**BUB3 (Mitotic checkpoint protein BUB3) in Gallus gallus**

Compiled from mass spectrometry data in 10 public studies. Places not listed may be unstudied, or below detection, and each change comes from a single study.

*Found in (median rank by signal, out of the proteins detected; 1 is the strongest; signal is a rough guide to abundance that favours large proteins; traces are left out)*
  chondrogenic micromass culture: #440 of 5900 (1 study)
  midbrain: #520 of 5800 (1 study)
  DT40 cells: #540 of 5100 (2 studies, 480 to 600)
  bursa of Fabricius (Gallus gallus with Reticuloendotheliosis virus): #610 of 5600 (1 study)
  brain: #960 of 6300 (1 study)
  skeletal muscle: #660 of 1000 (1 study)
  liver: #1200 of 3300 (2 studies, 650 to 1800)
  embryonic fibroblasts: #1500 of 2300 (1 study)

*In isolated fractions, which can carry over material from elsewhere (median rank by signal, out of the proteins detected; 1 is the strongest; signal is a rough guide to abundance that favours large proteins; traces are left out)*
  DT40 cells, chromatin: #300 of 4200 (1 study)

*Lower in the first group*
  day 15 vs day 1 of chondrogenic culture [chondrogenic micromass cultures from chicken embryonic limb bud chondroprogenitor cells]: 1.8× (n=3)

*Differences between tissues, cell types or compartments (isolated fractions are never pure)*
  migrasomes (collagen) vs cell body [Gallus gallus embryo cells]: 2× lower (n=3)
  migrasomes (trypsin) vs cell body [Gallus gallus embryo cells]: 1.9× lower (n=2)